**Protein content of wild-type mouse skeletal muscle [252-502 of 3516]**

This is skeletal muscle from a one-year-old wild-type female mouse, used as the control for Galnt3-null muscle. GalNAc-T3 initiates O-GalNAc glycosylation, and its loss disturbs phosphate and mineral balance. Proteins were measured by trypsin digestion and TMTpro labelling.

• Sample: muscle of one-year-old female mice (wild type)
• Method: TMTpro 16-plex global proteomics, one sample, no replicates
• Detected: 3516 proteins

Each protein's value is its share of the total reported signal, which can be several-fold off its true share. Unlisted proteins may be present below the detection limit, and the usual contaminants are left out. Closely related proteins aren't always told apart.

{"rank": 252, "symbol": "Nme2", "abundance (ppm)": 290}
{"rank": 253, "symbol": "Eef1g", "abundance (ppm)": 290}
{"rank": 254, "symbol": "Myh10", "abundance (ppm)": 290}
{"rank": 255, "symbol": "Lap3", "abundance (ppm)": 290}
{"rank": 256, "symbol": "Prdx2", "abundance (ppm)": 290}
{"rank": 257, "symbol": "Ndufa12", "abundance (ppm)": 290}
{"rank": 258, "symbol": "Cox5a", "abundance (ppm)": 290}
{"rank": 259, "symbol": "Calr", "abundance (ppm)": 280}
{"rank": 260, "symbol": "Tln2", "abundance (ppm)": 280}
{"rank": 261, "symbol": "Psmd1", "abundance (ppm)": 280}
{"rank": 262, "symbol": "Cct2", "abundance (ppm)": 280}
{"rank": 263, "symbol": "Phb1", "abundance (ppm)": 280}
{"rank": 264, "symbol": "Macf1", "abundance (ppm)": 280}
{"rank": 265, "symbol": "Hibch", "abundance (ppm)": 280}
{"rank": 266, "symbol": "Rack1", "abundance (ppm)": 280}
{"rank": 267, "symbol": "Anxa11", "abundance (ppm)": 280}
{"rank": 268, "symbol": "Hnrnpa2b1", "abundance (ppm)": 270}
{"rank": 269, "symbol": "Cndp2", "abundance (ppm)": 270}
{"rank": 270, "symbol": "Fn1", "abundance (ppm)": 270}
{"rank": 271, "symbol": "Phka1", "abundance (ppm)": 270}
{"rank": 272, "symbol": "Usp5", "abundance (ppm)": 270}
{"rank": 273, "symbol": "Lta4h", "abundance (ppm)": 270}
{"rank": 274, "symbol": "Eif4a1", "abundance (ppm)": 270}
{"rank": 275, "symbol": "Psma4", "abundance (ppm)": 270}
{"rank": 276, "symbol": "Prdx3", "abundance (ppm)": 270}
{"rank": 277, "symbol": "Eif3a", "abundance (ppm)": 270}
{"rank": 278, "symbol": "Hnrnpk", "abundance (ppm)": 260}
{"rank": 279, "symbol": "Psmd2", "abundance (ppm)": 260}
{"rank": 280, "symbol": "Idh3g", "abundance (ppm)": 260}
{"rank": 281, "symbol": "Anxa5", "abundance (ppm)": 260}
{"rank": 282, "symbol": "Adsl", "abundance (ppm)": 260}
{"rank": 283, "symbol": "Tgm2", "abundance (ppm)": 260}
{"rank": 284, "symbol": "Ca2", "abundance (ppm)": 260}
{"rank": 285, "symbol": "Ndufv2", "abundance (ppm)": 260}
{"rank": 286, "symbol": "Cox6c", "abundance (ppm)": 260}
{"rank": 287, "symbol": "Jph2", "abundance (ppm)": 260}
{"rank": 288, "symbol": "Pdia4", "abundance (ppm)": 260}
{"rank": 289, "symbol": "Coq8a", "abundance (ppm)": 260}
{"rank": 290, "symbol": "Psmc2", "abundance (ppm)": 250}
{"rank": 291, "symbol": "Ank1", "abundance (ppm)": 250}
{"rank": 292, "symbol": "Flnb", "abundance (ppm)": 250}
{"rank": 293, "symbol": "Rtn2", "abundance (ppm)": 250}
{"rank": 294, "symbol": "Atic", "abundance (ppm)": 250}
{"rank": 295, "symbol": "Ndufs2", "abundance (ppm)": 250}
{"rank": 296, "symbol": "Mpz", "abundance (ppm)": 250}
{"rank": 297, "symbol": "Cct4", "abundance (ppm)": 250}
{"rank": 298, "symbol": "Cct8", "abundance (ppm)": 250}
{"rank": 299, "symbol": "Cavin1", "abundance (ppm)": 250}
{"rank": 300, "symbol": "Col12a1", "abundance (ppm)": 250}
{"rank": 301, "symbol": "Psmc3", "abundance (ppm)": 250}
{"rank": 302, "symbol": "Cd36", "abundance (ppm)": 250}
{"rank": 303, "symbol": "Cand1", "abundance (ppm)": 240}
{"rank": 304, "symbol": "Ndufa13", "abundance (ppm)": 240}
{"rank": 305, "symbol": "Wdr1", "abundance (ppm)": 240}
{"rank": 306, "symbol": "Ndufb5", "abundance (ppm)": 240}
{"rank": 307, "symbol": "Ndufs6", "abundance (ppm)": 240}
{"rank": 308, "symbol": "Npepps", "abundance (ppm)": 240}
{"rank": 309, "symbol": "Apoa4", "abundance (ppm)": 240}
{"rank": 310, "symbol": "Iqgap1", "abundance (ppm)": 240}
{"rank": 311, "symbol": "Ndufa7", "abundance (ppm)": 240}
{"rank": 312, "symbol": "Cct7", "abundance (ppm)": 240}
{"rank": 313, "symbol": "Vapb", "abundance (ppm)": 240}
{"rank": 314, "symbol": "Prkaca", "abundance (ppm)": 240}
{"rank": 315, "symbol": "Cct5", "abundance (ppm)": 240}
{"rank": 316, "symbol": "Clybl", "abundance (ppm)": 230}
{"rank": 317, "symbol": "Phpt1", "abundance (ppm)": 230}
{"rank": 318, "symbol": "Adh5", "abundance (ppm)": 230}
{"rank": 319, "symbol": "Nid1", "abundance (ppm)": 230}
{"rank": 320, "symbol": "Dsp", "abundance (ppm)": 230}
{"rank": 321, "symbol": "Hspb1", "abundance (ppm)": 230}
{"rank": 322, "symbol": "Rap1gds1", "abundance (ppm)": 230}
{"rank": 323, "symbol": "Lmnb1", "abundance (ppm)": 230}
{"rank": 324, "symbol": "Mccc2", "abundance (ppm)": 230}
{"rank": 325, "symbol": "Ndufs8", "abundance (ppm)": 230}
{"rank": 326, "symbol": "H3c1", "abundance (ppm)": 230}
{"rank": 327, "symbol": "Dbi", "abundance (ppm)": 230}
{"rank": 328, "symbol": "Rab1a", "abundance (ppm)": 230}
{"rank": 329, "symbol": "Rps3", "abundance (ppm)": 230}
{"rank": 330, "symbol": "Ddb1", "abundance (ppm)": 230}
{"rank": 331, "symbol": "Hnrnpu", "abundance (ppm)": 220}
{"rank": 332, "symbol": "Fbp2", "abundance (ppm)": 220}
{"rank": 333, "symbol": "Epb41", "abundance (ppm)": 220}
{"rank": 334, "symbol": "Tmod1", "abundance (ppm)": 220}
{"rank": 335, "symbol": "Ech1", "abundance (ppm)": 220}
{"rank": 336, "symbol": "Mpc2", "abundance (ppm)": 220}
{"rank": 337, "symbol": "Lonp1", "abundance (ppm)": 220}
{"rank": 338, "symbol": "Psmd11", "abundance (ppm)": 220}
{"rank": 339, "symbol": "Prep", "abundance (ppm)": 220}
{"rank": 340, "symbol": "Vwa8", "abundance (ppm)": 220}
{"rank": 341, "symbol": "Atp5f1d", "abundance (ppm)": 220}
{"rank": 342, "symbol": "Hsd17b10", "abundance (ppm)": 220}
{"rank": 343, "symbol": "Prkar2a", "abundance (ppm)": 220}
{"rank": 344, "symbol": "Pccb", "abundance (ppm)": 220}
{"rank": 345, "symbol": "Cp", "abundance (ppm)": 220}
{"rank": 346, "symbol": "Rps4x", "abundance (ppm)": 220}
{"rank": 347, "symbol": "Capn1", "abundance (ppm)": 220}
{"rank": 348, "symbol": "Cox6b1", "abundance (ppm)": 220}
{"rank": 349, "symbol": "Casq2", "abundance (ppm)": 210}
{"rank": 350, "symbol": "Hspb6", "abundance (ppm)": 210}
{"rank": 351, "symbol": "Ndufa5", "abundance (ppm)": 210}
{"rank": 352, "symbol": "Aspn", "abundance (ppm)": 210}
{"rank": 353, "symbol": "Gars1", "abundance (ppm)": 210}
{"rank": 354, "symbol": "Samm50", "abundance (ppm)": 210}
{"rank": 355, "symbol": "Tecr", "abundance (ppm)": 210}
{"rank": 356, "symbol": "Gart", "abundance (ppm)": 210}
{"rank": 357, "symbol": "Asrgl1", "abundance (ppm)": 210}
{"rank": 358, "symbol": "Dbt", "abundance (ppm)": 210}
{"rank": 359, "symbol": "Cct6a", "abundance (ppm)": 210}
{"rank": 360, "symbol": "Tmem38a", "abundance (ppm)": 210}
{"rank": 361, "symbol": "Rps27a", "abundance (ppm)": 210}
{"rank": 362, "symbol": "Gsn", "abundance (ppm)": 210}
{"rank": 363, "symbol": "Ndufab1", "abundance (ppm)": 210}
{"rank": 364, "symbol": "Pdhx", "abundance (ppm)": 210}
{"rank": 365, "symbol": "Pdlim3", "abundance (ppm)": 210}
{"rank": 366, "symbol": "Myoz3", "abundance (ppm)": 200}
{"rank": 367, "symbol": "Cct3", "abundance (ppm)": 200}
{"rank": 368, "symbol": "Eif5a", "abundance (ppm)": 200}
{"rank": 369, "symbol": "Aco1", "abundance (ppm)": 200}
{"rank": 370, "symbol": "Ola1", "abundance (ppm)": 200}
{"rank": 371, "symbol": "Blvrb", "abundance (ppm)": 200}
{"rank": 372, "symbol": "Dars1", "abundance (ppm)": 200}
{"rank": 373, "symbol": "Fkbp3", "abundance (ppm)": 200}
{"rank": 374, "symbol": "Dctn1", "abundance (ppm)": 200}
{"rank": 375, "symbol": "Actn1", "abundance (ppm)": 200}
{"rank": 376, "symbol": "Acot2", "abundance (ppm)": 200}
{"rank": 377, "symbol": "Maob", "abundance (ppm)": 190}
{"rank": 378, "symbol": "Paics", "abundance (ppm)": 190}
{"rank": 379, "symbol": "Yars1", "abundance (ppm)": 190}
{"rank": 380, "symbol": "Phkg1", "abundance (ppm)": 190}
{"rank": 381, "symbol": "Atp5me", "abundance (ppm)": 190}
{"rank": 382, "symbol": "Npm1", "abundance (ppm)": 190}
{"rank": 383, "symbol": "Fgb", "abundance (ppm)": 190}
{"rank": 384, "symbol": "Glo1", "abundance (ppm)": 190}
{"rank": 385, "symbol": "Bgn", "abundance (ppm)": 190}
{"rank": 386, "symbol": "H1-0", "abundance (ppm)": 190}
{"rank": 387, "symbol": "Ndufa2", "abundance (ppm)": 190}
{"rank": 388, "symbol": "Eif4g1", "abundance (ppm)": 190}
{"rank": 389, "symbol": "Mapk8ip3", "abundance (ppm)": 190}
{"rank": 390, "symbol": "Kpnb1", "abundance (ppm)": 190}
{"rank": 391, "symbol": "Psma1", "abundance (ppm)": 180}
{"rank": 392, "symbol": "Spr", "abundance (ppm)": 180}
{"rank": 393, "symbol": "Taldo1", "abundance (ppm)": 180}
{"rank": 394, "symbol": "Ndufv3", "abundance (ppm)": 180}
{"rank": 395, "symbol": "Capn2", "abundance (ppm)": 180}
{"rank": 396, "symbol": "Nampt", "abundance (ppm)": 180}
{"rank": 397, "symbol": "Tcap", "abundance (ppm)": 180}
{"rank": 398, "symbol": "Cisd1", "abundance (ppm)": 180}
{"rank": 399, "symbol": "Ehd1", "abundance (ppm)": 180}
{"rank": 400, "symbol": "Rab10", "abundance (ppm)": 180}
{"rank": 401, "symbol": "Acot13", "abundance (ppm)": 180}
{"rank": 402, "symbol": "Rplp0", "abundance (ppm)": 180}
{"rank": 403, "symbol": "Myom3", "abundance (ppm)": 180}
{"rank": 404, "symbol": "Ndufs5", "abundance (ppm)": 180}
{"rank": 405, "symbol": "Lmcd1", "abundance (ppm)": 180}
{"rank": 406, "symbol": "Hhatl", "abundance (ppm)": 180}
{"rank": 407, "symbol": "Anxa7", "abundance (ppm)": 170}
{"rank": 408, "symbol": "Arhgdia", "abundance (ppm)": 170}
{"rank": 409, "symbol": "Hnrnpm", "abundance (ppm)": 170}
{"rank": 410, "symbol": "Aldh7a1", "abundance (ppm)": 170}
{"rank": 411, "symbol": "Tnni1", "abundance (ppm)": 170}
{"rank": 412, "symbol": "Kpna1", "abundance (ppm)": 170}
{"rank": 413, "symbol": "Atp5mg", "abundance (ppm)": 170}
{"rank": 414, "symbol": "Lmnb2", "abundance (ppm)": 170}
{"rank": 415, "symbol": "Sorbs2", "abundance (ppm)": 170}
{"rank": 416, "symbol": "Slc4a1", "abundance (ppm)": 170}
{"rank": 417, "symbol": "Rpn1", "abundance (ppm)": 170}
{"rank": 418, "symbol": "Fundc2", "abundance (ppm)": 170}
{"rank": 419, "symbol": "Vars1", "abundance (ppm)": 170}
{"rank": 420, "symbol": "Rars1", "abundance (ppm)": 170}
{"rank": 421, "symbol": "Uqcrh", "abundance (ppm)": 170}
{"rank": 422, "symbol": "Pgp", "abundance (ppm)": 170}
{"rank": 423, "symbol": "Atp5f1e", "abundance (ppm)": 170}
{"rank": 424, "symbol": "Bag3", "abundance (ppm)": 170}
{"rank": 425, "symbol": "Ppp1cb", "abundance (ppm)": 170}
{"rank": 426, "symbol": "Psma3", "abundance (ppm)": 170}
{"rank": 427, "symbol": "Pitpna", "abundance (ppm)": 170}
{"rank": 428, "symbol": "Myoz2", "abundance (ppm)": 170}
{"rank": 429, "symbol": "Glod4", "abundance (ppm)": 170}
{"rank": 430, "symbol": "Txnrd1", "abundance (ppm)": 170}
{"rank": 431, "symbol": "Rpl6", "abundance (ppm)": 170}
{"rank": 432, "symbol": "Eif2s1", "abundance (ppm)": 170}
{"rank": 433, "symbol": "Cse1l", "abundance (ppm)": 160}
{"rank": 434, "symbol": "Oat", "abundance (ppm)": 160}
{"rank": 435, "symbol": "Farsb", "abundance (ppm)": 160}
{"rank": 436, "symbol": "Hyou1", "abundance (ppm)": 160}
{"rank": 437, "symbol": "Serbp1", "abundance (ppm)": 160}
{"rank": 438, "symbol": "Hsph1", "abundance (ppm)": 160}
{"rank": 439, "symbol": "Vwa5a", "abundance (ppm)": 160}
{"rank": 440, "symbol": "Eef1d", "abundance (ppm)": 160}
{"rank": 441, "symbol": "Ctsd", "abundance (ppm)": 160}
{"rank": 442, "symbol": "Mmut", "abundance (ppm)": 160}
{"rank": 443, "symbol": "Pgd", "abundance (ppm)": 160}
{"rank": 444, "symbol": "Ndufb11", "abundance (ppm)": 160}
{"rank": 445, "symbol": "Txn", "abundance (ppm)": 160}
{"rank": 446, "symbol": "St13", "abundance (ppm)": 160}
{"rank": 447, "symbol": "Myo1c", "abundance (ppm)": 160}
{"rank": 448, "symbol": "Pdcd6ip", "abundance (ppm)": 160}
{"rank": 449, "symbol": "Hnrnpc", "abundance (ppm)": 160}
{"rank": 450, "symbol": "Akap9", "abundance (ppm)": 160}
{"rank": 451, "symbol": "Prelp", "abundance (ppm)": 160}
{"rank": 452, "symbol": "Rps13", "abundance (ppm)": 160}
{"rank": 453, "symbol": "Camk2g", "abundance (ppm)": 160}
{"rank": 454, "symbol": "Plin1", "abundance (ppm)": 160}
{"rank": 455, "symbol": "Anxa4", "abundance (ppm)": 160}
{"rank": 456, "symbol": "Snd1", "abundance (ppm)": 150}
{"rank": 457, "symbol": "Ndrg2", "abundance (ppm)": 150}
{"rank": 458, "symbol": "Nit2", "abundance (ppm)": 150}
{"rank": 459, "symbol": "Cox7c", "abundance (ppm)": 150}
{"rank": 460, "symbol": "Rsu1", "abundance (ppm)": 150}
{"rank": 461, "symbol": "Qdpr", "abundance (ppm)": 150}
{"rank": 462, "symbol": "Esd", "abundance (ppm)": 150}
{"rank": 463, "symbol": "Mpi", "abundance (ppm)": 150}
{"rank": 464, "symbol": "Trap1", "abundance (ppm)": 150}
{"rank": 465, "symbol": "Tjp1", "abundance (ppm)": 150}
{"rank": 466, "symbol": "Cpa3", "abundance (ppm)": 150}
{"rank": 467, "symbol": "Ndufs7", "abundance (ppm)": 150}
{"rank": 468, "symbol": "Ddx1", "abundance (ppm)": 150}
{"rank": 469, "symbol": "Uggt1", "abundance (ppm)": 150}
{"rank": 470, "symbol": "Psmc5", "abundance (ppm)": 150}
{"rank": 471, "symbol": "Kif5b", "abundance (ppm)": 150}
{"rank": 472, "symbol": "Ndufb10", "abundance (ppm)": 150}
{"rank": 473, "symbol": "Pabpc1", "abundance (ppm)": 150}
{"rank": 474, "symbol": "Psmc1", "abundance (ppm)": 150}
{"rank": 475, "symbol": "Ppib", "abundance (ppm)": 150}
{"rank": 476, "symbol": "Ppa1", "abundance (ppm)": 150}
{"rank": 477, "symbol": "Psma7", "abundance (ppm)": 150}
{"rank": 478, "symbol": "Capza1", "abundance (ppm)": 150}
{"rank": 479, "symbol": "Cox7a1", "abundance (ppm)": 150}
{"rank": 480, "symbol": "Nedd4", "abundance (ppm)": 150}
{"rank": 481, "symbol": "Myh7b", "abundance (ppm)": 140}
{"rank": 482, "symbol": "Afg3l2", "abundance (ppm)": 140}
{"rank": 483, "symbol": "Psmd3", "abundance (ppm)": 140}
{"rank": 484, "symbol": "Cacna1s", "abundance (ppm)": 140}
{"rank": 485, "symbol": "Psmc4", "abundance (ppm)": 140}
{"rank": 486, "symbol": "Wars1", "abundance (ppm)": 140}
{"rank": 487, "symbol": "Pmm2", "abundance (ppm)": 140}
{"rank": 488, "symbol": "Copg1", "abundance (ppm)": 140}
{"rank": 489, "symbol": "Gyg1", "abundance (ppm)": 140}
{"rank": 490, "symbol": "Rap1b", "abundance (ppm)": 140}
{"rank": 491, "symbol": "Aars1", "abundance (ppm)": 140}
{"rank": 492, "symbol": "Lama4", "abundance (ppm)": 140}
{"rank": 493, "symbol": "Acad10", "abundance (ppm)": 140}
{"rank": 494, "symbol": "Rps9", "abundance (ppm)": 140}
{"rank": 495, "symbol": "Gcn1", "abundance (ppm)": 140}
{"rank": 496, "symbol": "Phkb", "abundance (ppm)": 140}
{"rank": 497, "symbol": "Rpsa", "abundance (ppm)": 140}
{"rank": 498, "symbol": "Ttr", "abundance (ppm)": 140}
{"rank": 499, "symbol": "Esyt1", "abundance (ppm)": 140}
{"rank": 500, "symbol": "Pcbp1", "abundance (ppm)": 140}
{"rank": 501, "symbol": "Canx", "abundance (ppm)": 140}
{"rank": 502, "symbol": "Macrod1", "abundance (ppm)": 140}